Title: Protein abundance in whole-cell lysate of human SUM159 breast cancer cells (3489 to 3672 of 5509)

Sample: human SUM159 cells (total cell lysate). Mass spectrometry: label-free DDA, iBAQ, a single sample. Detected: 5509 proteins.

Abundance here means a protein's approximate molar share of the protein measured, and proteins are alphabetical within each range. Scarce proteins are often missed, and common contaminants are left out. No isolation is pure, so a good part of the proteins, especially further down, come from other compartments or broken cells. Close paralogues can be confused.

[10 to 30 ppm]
• AARS2, Alanine--tRNA ligase, mitochondrial: usual location: mitochondrion
• ALG2, Alpha-1,3/1,6-mannosyltransferase ALG2: usual location: endoplasmic reticulum
• ASH2L, Set1/Ash2 histone methyltransferase complex subunit ASH2: usual location: nucleus
• ECD, Protein ecdysoneless homolog: usual location: cytoplasm and nucleus
• GPR89B/GPR89A, Golgi pH regulator B: usual location: Golgi
• JMJD6, Bifunctional arginine demethylase and lysyl-hydroxylase JMJD6: usual location: nucleus and nucleoplasm
• MCRIP1, Mapk-regulated corepressor-interacting protein 1: usual location: nucleus and cytoplasm
• NACC1, Nucleus accumbens-associated protein 1: usual location: nucleus and cytoplasm
• PKN1, Serine/threonine-protein kinase N1: usual location: cytoplasm and nucleus
• PPP1R9B, Neurabin-2: usual location: cytoplasm and cytoskeleton
• RAB12, Ras-related protein Rab-12: usual location: recycling endosome membrane and lysosome
• TMEM192, Transmembrane protein 192: usual location: lysosome and late endosome
• VAC14, Protein VAC14 homolog: usual location: endosome membrane and microsome membrane

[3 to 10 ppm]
• AAR2, Protein AAR2 homolog
• ABI2, Abl interactor 2: usual location: cytoplasm and nucleus
• ACTR1B, Beta-centractin: usual location: cytoplasm and cytoskeleton
• ACTR5, Actin-related protein 5: usual location: nucleus and cytoplasm
• AFG2A, ATPase family gene 2 protein homolog A: usual location: cytoplasm and mitochondrion
• ALG6, Dolichyl pyrophosphate Man9GlcNAc2 alpha-1,3-glucosyltransferase: usual location: endoplasmic reticulum
• ANKRD28, Serine/threonine-protein phosphatase 6 regulatory ankyrin repeat subunit A: usual location: nucleus and nucleoplasm
• ARID1A, AT-rich interactive domain-containing protein 1A: usual location: nucleus
• ASL, Argininosuccinate lyase
• ATAD3B, ATPase family AAA domain-containing protein 3B: usual location: mitochondrion
• AURKA, Aurora kinase A: usual location: cytoplasm and cytoskeleton
• BAZ1A, Bromodomain adjacent to zinc finger domain protein 1A: usual location: nucleus
• BECN1, Beclin-1: usual location: cytoplasm and Golgi
• BIN1, Myc box-dependent-interacting protein 1: usual location: nucleus and cytoplasm
• BRI3BP, BRI3-binding protein: usual location: mitochondrion
• CCNB2, G2/mitotic-specific cyclin-B2
• CDC40, Pre-mRNA-processing factor 17: usual location: nucleus
• CDK6, Cyclin-dependent kinase 6: usual location: cytoplasm and nucleus
• CEP170, Centrosomal protein of 170 kDa: usual location: cytoplasm and cytoskeleton
• CERS6, Ceramide synthase 6: usual location: endoplasmic reticulum
• CLASP1, CLIP-associating protein 1: usual location: cytoplasm and cytoskeleton
• CMTM3, CKLF-like MARVEL transmembrane domain-containing protein 3: usual location: membrane
• COQ5, 2-methoxy-6-polyprenyl-1,4-benzoquinol methylase, mitochondrial: usual location: mitochondrion
• COQ6, Ubiquinone biosynthesis monooxygenase COQ6, mitochondrial: usual location: mitochondrion and Golgi
• CPSF1, Cleavage and polyadenylation specificity factor subunit 1: usual location: nucleus and nucleoplasm
• CPSF4, Cleavage and polyadenylation specificity factor subunit 4: usual location: nucleus
• CPVL, Probable serine carboxypeptidase CPVL
• CRLF3, Cytokine receptor-like factor 3: usual location: cytoplasm
• CTH, Cystathionine gamma-lyase: usual location: cytoplasm
• CTU1, Cytoplasmic tRNA 2-thiolation protein 1: usual location: cytoplasm
• DAG1, Dystroglycan 1: usual location: secreted and extracellular space
• DDX31, ATP-dependent DNA helicase DDX31: usual location: nucleus and nucleolus
• DHRS1, Dehydrogenase/reductase SDR family member 1: usual location: endoplasmic reticulum
• DHRS7B, Dehydrogenase/reductase SDR family member 7B: usual location: endoplasmic reticulum
• DIS3L2, DIS3-like exonuclease 2: usual location: cytoplasm and p-body
• DLG1, Disks large homolog 1: usual location: cell membrane and basolateral cell membrane
• DPH6, Diphthine--ammonia ligase
• DYM, Dymeclin: usual location: cytoplasm and Golgi
• EFL1, Elongation factor-like GTPase 1
• ELP4, Elongator complex protein 4
• ERGIC2, Endoplasmic reticulum-Golgi intermediate compartment protein 2: usual location: endoplasmic reticulum and Golgi
• ESF1, ESF1 homolog: usual location: nucleus and nucleolus
• EXOC5, Exocyst complex component 5: usual location: cytoplasm and midbody
• F8A1, 40-kDa huntingtin-associated protein: usual location: cytoplasm and nucleus
• FAM91A1, Protein FAM91A1: usual location: Golgi and cytoplasmic vesicle
• FBXL15, F-box/LRR-repeat protein 15: usual location: cytoplasm
• FER1L4, Fer-1-like protein 4
• FRMD8, FERM domain-containing protein 8: usual location: cytoplasm and cytosol
• FTSJ1, tRNA (cytidine(32)/guanosine(34)-2'-O)-methyltransferase: usual location: cytoplasm and nucleus
• FYCO1, FYVE and coiled-coil domain-containing protein 1: usual location: cytoplasmic vesicle and autophagosome
• GCLC, Glutamate--cysteine ligase catalytic subunit
• GNPAT, Dihydroxyacetone phosphate acyltransferase: usual location: peroxisome
• GSDME, Gasdermin-E: usual location: cell membrane and cytoplasm
• GTF2H4, General transcription factor IIH subunit 4: usual location: nucleus
• GUSB, Beta-glucuronidase: usual location: lysosome
• HECTD1, E3 ubiquitin-protein ligase HECTD1
• HIF1AN, Hypoxia-inducible factor 1-alpha inhibitor: usual location: nucleus and cytoplasm
• HMMR, Hyaluronan mediated motility receptor: usual location: cell surface and cytoplasm
• HSD17B8, (3R)-3-hydroxyacyl-CoA dehydrogenase: usual location: mitochondrion
• IFRD2, Interferon-related developmental regulator 2
• IKBKG, NF-kappa-B essential modulator: usual location: cytoplasm and nucleus
• INCENP, Inner centromere protein: usual location: nucleus and chromosome
• INTS11, Integrator complex subunit 11: usual location: nucleus and cytoplasm
• INTS13, Integrator complex subunit 13: usual location: nucleus and cytoplasm
• INTS7, Integrator complex subunit 7: usual location: nucleus and chromosome
• JUNB, Transcription factor JunB: usual location: nucleus
• KANK2, KN motif and ankyrin repeat domain-containing protein 2: usual location: cytoplasm and mitochondrion
• KEAP1, Kelch-like ECH-associated protein 1: usual location: cytoplasm and nucleus
• KIAA2013, Uncharacterized protein KIAA2013: usual location: membrane
• LAMB1, Laminin subunit beta-1: usual location: secreted and extracellular space
• MAGEA6, Melanoma-associated antigen 6
• MALSU1, Mitochondrial assembly of ribosomal large subunit protein 1: usual location: mitochondrion
• MAP7D1, MAP7 domain-containing protein 1: usual location: cytoplasm and cytoskeleton
• MDFIC, MyoD family inhibitor domain-containing protein: usual location: nucleus and nucleolus
• MED16, Mediator of RNA polymerase II transcription subunit 16: usual location: nucleus
• MMAB, Corrinoid adenosyltransferase MMAB: usual location: mitochondrion
• MTG2, Mitochondrial ribosome-associated GTPase 2: usual location: mitochondrion
• MTR, Methionine synthase: usual location: cytoplasm
• MTX1, Metaxin-1: usual location: membrane and mitochondrion
• MVD, Diphosphomevalonate decarboxylase: usual location: cytoplasm
• MVK, Mevalonate kinase: usual location: cytoplasm and peroxisome
• MYL9, Myosin regulatory light polypeptide 9: usual location: cytoplasm and cytoskeleton
• NDUFA2, NADH dehydrogenase [ubiquinone] 1 alpha subcomplex subunit 2: usual location: mitochondrion
• NDUFAF1, Complex I intermediate-associated protein 30, mitochondrial: usual location: mitochondrion
• NECTIN2, Nectin-2: usual location: cell membrane
• NEPRO, Nucleolus and neural progenitor protein: usual location: nucleus and nucleolus
• NF2, Merlin: usual location: cell projection and filopodium membrane
• NMRAL1, NmrA-like family domain-containing protein 1: usual location: cytoplasm and perinuclear region
• NUP210, Nuclear pore membrane glycoprotein 210: usual location: nucleus and nuclear pore complex
• NUP58, Nucleoporin p58/p45: usual location: nucleus and nuclear pore complex
• NXT2/NXT1, NTF2-related export protein 2: usual location: nucleus and cytoplasm
• OXSM, 3-oxoacyl-[acyl-carrier-protein] synthase, mitochondrial: usual location: mitochondrion
• PATL1, Protein PAT1 homolog 1: usual location: cytoplasm and p-body
• PAXX, Protein PAXX: usual location: nucleus and chromosome
• PHOX2B, Paired mesoderm homeobox protein 2B: usual location: nucleus
• PIGU, GPI-anchor transamidase component PIGU: usual location: endoplasmic reticulum
• PLCG1, 1-phosphatidylinositol 4,5-bisphosphate phosphodiesterase gamma-1: usual location: cell projection and lamellipodium
• PLD3, 5'-3' exonuclease PLD3: usual location: endoplasmic reticulum and lysosome
• POLR3A, DNA-directed RNA polymerase III subunit RPC1: usual location: nucleus and cytoplasm
• POLR3B, DNA-directed RNA polymerase III subunit RPC2: usual location: nucleus and cytoplasm
• PRKAR1B, cAMP-dependent protein kinase type I-beta regulatory subunit: usual location: cell membrane
• PTGFRN, Prostaglandin F2 receptor negative regulator: usual location: endoplasmic reticulum and Golgi
• PUS3, tRNA pseudouridine(38/39) synthase: usual location: nucleus
• QSOX2, Sulfhydryl oxidase 2: usual location: membrane and secreted
• RABL3, Rab-like protein 3
• RAD51, DNA repair protein RAD51 homolog 1: usual location: nucleus and cytoplasm
• RASA1, Ras GTPase-activating protein 1: usual location: cytoplasm
• RBM15, RNA-binding protein 15: usual location: nucleus and nucleoplasm
• REPS1, RalBP1-associated Eps domain-containing protein 1: usual location: membrane and clathrin-coated pit
• RHOB, Rho-related GTP-binding protein RhoB: usual location: late endosome membrane and cell membrane
• RNF14, E3 ubiquitin-protein ligase RNF14: usual location: cytoplasm and nucleus
• SAFB2, Scaffold attachment factor B2: usual location: cytoplasm and nucleus
• SARM1, NAD(+) hydrolase SARM1: usual location: cytoplasm and cell projection
• SARS2, Serine--tRNA ligase, mitochondrial: usual location: mitochondrion
• SCYL2, SCY1-like protein 2: usual location: cytoplasmic vesicle and clathrin-coated vesicle
• SEC16A, Protein transport protein Sec16A: usual location: endoplasmic reticulum and Golgi
• SELENBP1, Methanethiol oxidase: usual location: nucleus and cytoplasm
• SERPINE2, Glia-derived nexin: usual location: secreted and extracellular space
• SGPL1, Sphingosine-1-phosphate lyase 1: usual location: endoplasmic reticulum
• SHTN1, Shootin-1: usual location: perikaryon and cell projection
• SIN3A, Paired amphipathic helix protein Sin3a: usual location: nucleus and nucleolus
• SIRT6, NAD-dependent protein deacylase sirtuin-6: usual location: nucleus and chromosome
• SMIM12, Small integral membrane protein 12: usual location: membrane
• SNX4, Sorting nexin-4: usual location: early endosome membrane
• SORT1, Sortilin: usual location: Golgi and endosome membrane
• SP1, Transcription factor Sp1: usual location: nucleus and cytoplasm
• SPATS2L, SPATS2-like protein: usual location: cytoplasm and nucleus
• SPOUT1, 28S rRNA (uridine-N(3))-methyltransferase: usual location: cytoplasm and cytoskeleton
• SPPL2A, Signal peptide peptidase-like 2A: usual location: late endosome membrane and lysosome
• SPRED1, Sprouty-related, EVH1 domain-containing protein 1: usual location: cell membrane and membrane
• SPTLC2, Serine palmitoyltransferase 2: usual location: endoplasmic reticulum
• STX6, Syntaxin-6: usual location: Golgi and recycling endosome membrane
• STX8, Syntaxin-8: usual location: membrane
• SYF2, Pre-mRNA-splicing factor SYF2: usual location: nucleus
• TACC3, Transforming acidic coiled-coil-containing protein 3: usual location: cytoplasm and cytoskeleton
• TAP1, Antigen peptide transporter 1: usual location: endoplasmic reticulum
• TBC1D5, TBC1 domain family member 5: usual location: endosome membrane and cytoplasmic vesicle
• TCAF1, TRPM8 channel-associated factor 1: usual location: cell membrane
• TEFM, Transcription elongation factor, mitochondrial: usual location: mitochondrion
• TERF2, Telomeric repeat-binding factor 2: usual location: nucleus and chromosome
• TFCP2, Alpha-globin transcription factor CP2: usual location: nucleus
• THOC7, THO complex subunit 7: usual location: cytoplasm and nucleus
• TIMM10B, Mitochondrial import inner membrane translocase subunit Tim10 B: usual location: mitochondrion
• TJP1, Tight junction protein 1: usual location: cell membrane and cell junction
• TJP2, Tight junction protein 2: usual location: cell junction and adherens junction
• TMEM35B, Transmembrane protein 35B: usual location: membrane
• TMTC3, Protein O-mannosyl-transferase TMTC3: usual location: membrane and endoplasmic reticulum
• TNFAIP3, Tumor necrosis factor alpha-induced protein 3: usual location: cytoplasm and nucleus
• TNKS1BP1, 182 kDa tankyrase-1-binding protein: usual location: nucleus and cytoplasm
• TNS3, Tensin-3: usual location: cell junction and focal adhesion
• TOLLIP, Toll-interacting protein: usual location: cytoplasm and endosome
• TOR1B, Torsin-1B: usual location: endoplasmic reticulum and nucleus
• TRIP12, E3 ubiquitin-protein ligase TRIP12: usual location: nucleus and nucleoplasm
• TRIP4, Activating signal cointegrator 1: usual location: nucleus and cytoplasm
• TUBB1, Tubulin beta-1 chain: usual location: cytoplasm and cytoskeleton
• TYMP, Thymidine phosphorylase
• UBE2J1, Ubiquitin-conjugating enzyme E2 J1: usual location: endoplasmic reticulum
• UBE4A, Ubiquitin conjugation factor E4 A: usual location: cytoplasm
• UBXN4, UBX domain-containing protein 4: usual location: endoplasmic reticulum and nucleus
• UTP23, rRNA-processing protein UTP23 homolog: usual location: nucleus and nucleolus
• WASL, Actin nucleation-promoting factor WASL: usual location: cytoplasm and cytoskeleton
• WDR26, WD repeat-containing protein 26: usual location: cytoplasm and nucleus
• WDR4, tRNA (guanine-N(7)-)-methyltransferase non-catalytic subunit WDR4: usual location: nucleus and chromosome
• YES1, Tyrosine-protein kinase Yes: usual location: cell membrane and cytoplasm
• YIPF3, Protein YIPF3: usual location: cell membrane and cytoplasm
• ZC3H18, Zinc finger CCCH domain-containing protein 18: usual location: nucleus
• ZFP36L2, mRNA decay activator protein ZFP36L2: usual location: nucleus and cytoplasm
• ZFYVE21, Zinc finger FYVE domain-containing protein 21: usual location: cell junction and focal adhesion
• ZNF512, Zinc finger protein 512: usual location: nucleus
• ZNF691, Zinc finger protein 691: usual location: nucleus
• ZNHIT2, Zinc finger HIT domain-containing protein 2